## Homo sapiens Fibronectin type III and SPRY domain-containing protein 2 (FSD2) [A1L4K1]

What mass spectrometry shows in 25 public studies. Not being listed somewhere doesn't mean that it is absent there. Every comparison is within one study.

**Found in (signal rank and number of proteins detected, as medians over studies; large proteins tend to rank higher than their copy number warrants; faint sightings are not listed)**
- interventricular septum [no. 950 of 5400 (1 study)]
- type 2 skeletal muscle fibers [no. 580 of 1900 (1 study)]
- type 1 skeletal muscle fibers [no. 800 of 1900 (1 study)]
- skeletal muscle fibers [no. 1200 of 2100 (4 studies, 900 to 1400)]
- heart [no. 1800 of 4200 (1 study)]
- left ventricle myocardium [no. 1500 of 2800 (1 study)]
- right atrium [no. 2100 of 5200 (2 studies, 2000 to 2300)]
- skeletal muscle [no. 1600 of 3000 (7 studies, 1100 to 2300)]
- heart left ventricle [no. 2500 of 6800 (2 studies, 1800 to 3200)]
- left atrium [no. 2600 of 5300 (1 study)]
- myocardium [no. 2800 of 6000 (1 study)]
- left ventricle [no. 2700 of 5600 (4 studies, 2300 to 3800)]
- right atrial appendage [no. 2400 of 3900 (1 study)]
- soleus muscle [no. 2600 of 4700 (2 studies, 1400 to 3800)]

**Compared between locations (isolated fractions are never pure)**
- Homo sapiens skeletal muscle fibers; fast-twitch vs slow-twitch fibers, before training: 1.7-fold higher (n=5)